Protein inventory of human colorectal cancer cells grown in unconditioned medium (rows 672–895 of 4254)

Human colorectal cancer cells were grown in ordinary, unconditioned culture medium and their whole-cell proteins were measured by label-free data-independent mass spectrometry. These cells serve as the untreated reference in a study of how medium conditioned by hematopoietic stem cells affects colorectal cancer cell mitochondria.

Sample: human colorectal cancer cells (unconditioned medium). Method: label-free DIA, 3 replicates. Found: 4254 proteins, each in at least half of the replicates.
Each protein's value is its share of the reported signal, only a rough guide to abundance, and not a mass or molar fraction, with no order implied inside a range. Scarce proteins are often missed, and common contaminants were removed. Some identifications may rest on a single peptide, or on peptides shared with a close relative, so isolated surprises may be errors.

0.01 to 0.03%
symbol	accession
A5Y5A3	A5Y5A3
ABCE1	P61221
ACADVL	P49748
ACAT1	P24752
ACP1	P24666
ACSL3	O95573
ACTR1A	P61163
ADH5	P11766
AGL	P35573
AIFM1	O95831
AKR1E2	Q96JD6
ALDH18A1	P54886
ALDH9A1	P49189
ANXA6	A0A0S2Z377
ANXA7	P20073
AP2B1	P63010
API5	Q9BZZ5
ARCN1	P48444
ARPC1B	O15143
ASPH	Q12797
ATP5F1E/ATP5F1EP2	P56381
ATP5PD	O75947
ATP5PF	P18859
B2M	P61769
B3KM30	B3KM30
B4DE59	B4DE59
B4DEA6	B4DEA6
B7Z1Z9	B7Z1Z9
B7Z2Z1	B7Z2Z1
BCLAF1	H0YF00
BID	P55957
CAPG	P40121
CARS1	P49589
CAVIN1	Q6NZI2
CCAR2	Q8N163
CDH1	P12830
CDK6	Q00534
CHORDC1	Q9UHD1
CKMT1A	P12532
CNBP	P62633
CNDP2	Q96KP4
CNPY2	Q9Y2B0
COPA	P53621
COPB2	P35606
COPG1	Q9Y678
COX17	Q14061
COX6C	P09669
CSDE1	O75534
CSE1L	P55060
CSTB	P04080
CTTN	Q14247
CYC1	P08574
DAD1	P61803
DCTN1	Q14203
DCTN2	Q13561
DDX17	Q92841
DDX3X	O00571
DLAT	P10515
DLST	P36957
DNAJB1	P25685
DSG2	Q14126
DUT	P33316
DYNC1H1	Q14204
E2k	Q16187
ECHS1	A0A384MDW7
ECI1	P42126
EEF1A2	Q05639
EIF3H	O15372
EIF3I	Q13347
EIF4G1	Q04637
EIF5	P55010
EIF5B	O60841
ELOB	Q15370
ELOC	Q15369
EMD	P50402
EPRS1	P07814
ERO1A	Q96HE7
ETFA	P13804
F11R	Q9Y624
FAM3C	Q92520
FARSA	Q9Y285
FARSB	Q9NSD9
FKBP2	P26885
FKBP3	Q00688
FLNB	O75369
FXR2	A0A994J7P9
G3BP1	Q13283
G3BP2	Q9UN86
GART	P22102
GCN1	Q92616
GDF15	Q99988
GET3	O43681
GFUS	Q13630
GLG1	Q92896
GLUD1	A0A804HKE0
GNAI2	P04899
GNAI3	P08754
GNB2	P62879
GRSF1	Q12849
GSN	P06396
HADHA	P40939
HADHB	P55084
HDAC2	Q92769
HDGF	P51858
HDGFL2	Q7Z4V5
HMGN1	P05114
HNRNPA0	Q13151
HNRNPDL	O14979
HNRNPH3	P31942
HNRNPUL2	Q1KMD3
HPRT1	P00492
IDH3A	P50213
IFP38	Q9BX72
IPO5	O00410
IST1	P53990
ISYNA1	Q9NPH2
ITGA3	P26006
JPT2	Q9H910
KARS1	Q15046
LSM5	Q9Y4Y9
MANF	P55145
MAPK1	P28482
MAPRE1	Q15691
MAT2B	Q9NZL9
MBOAT7	Q96N66
mcdrh	K0J110
MCM2	P49736
MCM6	Q14566
MCM7	P33993
MGST1	P10620
MT-ATP6	P00846
NAA15	Q9BXJ9
NDRG1	Q92597
NDUFA13	Q9P0J0
NDUFV2	P19404
NIPSNAP1	Q9BPW8
NOP56	O00567
NOP58	Q9Y2X3
NUCKS1	Q9H1E3
NUDT21	O43809
NUP93	Q8N1F7
OTUB1	Q96FW1
PABPC4	Q13310
PAFAH1B3	Q15102
PAK2	Q13177
PCMT1	P22061
PCNP	Q8WW12
PDCD5	O14737
PDCD6IP	Q8WUM4
PDLIM1	O00151
PDS5B	Q9NTI5
PFDN5	Q99471
PGAM5	Q96HS1
PLCB3	Q01970
PLP2	Q04941
POR	P16435
PPA2	Q9H2U2
PRPS1	P60891
PSIP1	O75475
PSMA1	P25786
PSMB3	P49720
PSMC2	P35998
PSMC3	P17980
PSMC4	P43686
PSMC5	P62195
PSMD1	Q99460
PSMD12	O00232
PSMD4	P55036
PSMD8	P48556
PSME3	P61289
PSPH	P78330
PYCR2	Q96C36
PYGB	P11216
PYGL	P06737
Q6LAF9	Q6LAF9
Q96N86	Q96N86
QARS1	P47897
RAB25	P57735
RALY	Q9UKM9
RARS1	P54136
RBM14	Q96PK6
RCC1	P18754
RCN1	Q15293
REEP5	Q00765
RFC4	P35249
RPA1	P27694
RPL21	P46778
RPL5	P46777
RPS10	P46783
RPS24	P62847
SAP18	O00422
SEPTIN11	Q9NVA2
SEPTIN7	Q16181
SERPINB1	P30740
SERPINB6	P35237
SF1	H7C561
SF3A1	Q15459
SF3B2	Q13435
SHMT1	P34896
SLC25A1	P53007
SLC25A6	P12236
SLC3A2	P08195
SLC7A5	Q01650
SND1	Q7KZF4
SNRPD1	P62314
SPATS2L	Q9NUQ6
SRRT	Q9BXP5
SSR1	P43307
SUCLG1	P53597
SUGT1	Q9Y2Z0
TMED8	Q6PL24
TMX1	Q9H3N1
TOMM20	Q15388
TRMT112	Q9UI30
TUBA4A	P68366
TXNDC12	O95881
TXNL1	O43396
UBE2I	P63279
UBE2V1	Q13404
UBQLN1	Q9UMX0
USP5	P45974
VAPA	Q9P0L0
VPS35	Q96QK1
ZNF207	O43670